== Mus musculus Igkv4-57 – Immunoglobulin kappa variable 4-57 ==

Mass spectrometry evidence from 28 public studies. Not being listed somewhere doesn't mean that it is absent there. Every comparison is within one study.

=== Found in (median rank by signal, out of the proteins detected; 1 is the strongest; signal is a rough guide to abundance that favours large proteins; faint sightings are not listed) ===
• small intestine epithelium [no. 220 of 4900 (1 study)]
• blood plasma (Mus musculus with Candida albicans) [no. 120 of 450 (1 study)]
• blood plasma [no. 150 of 390 (8 studies, middle half 120 to 200)]
• cerebrospinal fluid [no. 720 of 1500 (4 studies, 180 to 1200)]
• synovial fluid [no. 940 of 2000 (1 study)]
• thoracic aorta [no. 2200 of 7900 (1 study)]
• rectus femoris muscle [no. 1400 of 2700 (1 study)]
• bloodstream-form parasites (Trypanosoma brucei brucei with Mus musculus) [no. 2100 of 5300 (1 study)]
• intestinal epithelial cells [no. 3000 of 7300 (1 study)]
• heart [no. 2500 of 4900 (6 studies, 1100 to 4100)]
• stomach [no. 3100 of 7700 (1 study)]
• intestine [no. 3400 of 8000 (1 study)]
• ileum [no. 3400 of 6100 (1 study)]
• skeletal muscle [no. 3200 of 5600 (2 studies, 2000 to 4500)]
• lung [no. 4100 of 8200 (2 studies, 3000 to 5200)]
• kidney [no. 4300 of 7300 (2 studies)]
• distal colon [no. 4000 of 6000 (1 study)]
• liver [no. 4700 of 7400 (2 studies, 4600 to 4800)]

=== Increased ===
• 12 days after Trypanosoma brucei brucei infection vs before infection, in control Black mice, in blood plasma of C57BL/6 (Black) mice: 7.1× (n=3)
• 12 days after Trypanosoma brucei brucei infection vs before infection, in haptoglobin-knockout mice, in blood plasma of haptoglobin-knockout mice: 17× (n=3)
• cerulein-induced acute pancreatitis vs sham, in pancreas of mice: 2.9× (n=6)
• 4 weeks vs 1 week of age, in spleen of C57BL/6J mice: 2.3× (n=10)
• 8 weeks vs 4 weeks of age, in spleen of C57BL/6J mice: 1.9× (n=10)

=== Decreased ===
• pexidartinib (PLX3397) microglia depletion vs untreated control, in cerebrospinal fluid of 3-month-old C57BL/6J mice: 2.2× (n=9)
• 4 weeks vs 1 week of age, in kidney of C57BL/6J mice: 5.9× (n=10)